Myl7 – Myosin regulatory light chain 2, atrial isoform in Mus musculus [Q9QVP4]

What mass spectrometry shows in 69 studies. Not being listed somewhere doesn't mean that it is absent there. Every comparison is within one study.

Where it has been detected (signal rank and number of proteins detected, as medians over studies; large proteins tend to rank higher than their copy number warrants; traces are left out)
* right atrium; no. 26 of 5500 (2 studies, 18 to 33)
* left atrium; no. 28 of 5300 (2 studies, 18 to 37)
* cardiac outflow tract; no. 110 of 6200 (1 study)
* aortic root; no. 160 of 2400 (1 study)
* thoracic aorta; no. 370 of 7900 (1 study)
* heart; no. 300 of 3500 (26 studies, middle half 140 to 690)
* lung neutrophils; no. 340 of 3800 (1 study)
* lung; no. 430 of 5400 (20 studies, middle half 280 to 920)
* heart left ventricle; no. 400 of 4200 (3 studies, 380 to 2000)
* heart endothelial cells; no. 180 of 820 (1 study)
* right ventricle; no. 830 of 4900 (3 studies, 290 to 1500)
* embryonic heart ventricle; no. 300 of 500 (1 study)
* lung tumor; no. 1000 of 4400 (1 study)
* head; no. 1300 of 5800 (1 study)
* liver-recruited macrophages; no. 1400 of 4600 (1 study)
* cardiomyocytes; no. 1900 of 5500 (3 studies, 540 to 1900)
* left ventricle; no. 1600 of 3400 (2 studies, 320 to 3000)

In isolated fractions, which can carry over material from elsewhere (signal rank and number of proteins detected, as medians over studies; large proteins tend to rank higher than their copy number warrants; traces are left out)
* heart, membranes; no. 130 of 4900 (1 study)
* lung, nuclear extract; no. 370 of 7400 (1 study)
* lung, insoluble fraction; no. 270 of 2000 (1 study)
* heart, mitochondria; no. 420 of 2500 (2 studies, 100 to 730)

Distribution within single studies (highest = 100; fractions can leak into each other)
* right atrium 100, left atrium 98, right ventricle 2, left ventricle 1
* heart 100, lung 44, kidney 38, liver 34, down to cerebellum 18
* lung 100
* heart 100, lung 24

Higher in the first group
* AAV wild-type Rbm20 vs PBS, in wild-type mice [hearts of mice]: 4.7× (n=4)
* Taz knockout vs wild type, both on regular chow [heart of mice fed regular chow or nicotinamide riboside chow]: 4.2× (n=6)

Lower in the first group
* Adh5 knockout vs wild type, both bleomycin-treated [lung of adult C57BL/6J mice]: 1.5× (n=3)

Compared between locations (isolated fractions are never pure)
* heart vs skeletal muscle [Mus musculus]: 3.5× higher (n=4)
* left atrium vs left ventricle [heart tissue of mice]: 85× higher (n=3)
* lung vs kidney [Mus musculus]: quantified only in lung (n=3)
* lung vs liver, ZT7 [Mus musculus nuclear extract]: quantified only in Lung ZT7 (n=3)
* right atrium vs right ventricle [heart tissue of mice]: 52× higher (n=3)

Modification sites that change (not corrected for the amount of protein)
* S23 phosphorylation (Q9QVP4): ErbB2 knock-in with ERRα knockout vs wild type [hearts of 15-week-old male FVB mice]: 13× lower (n=5)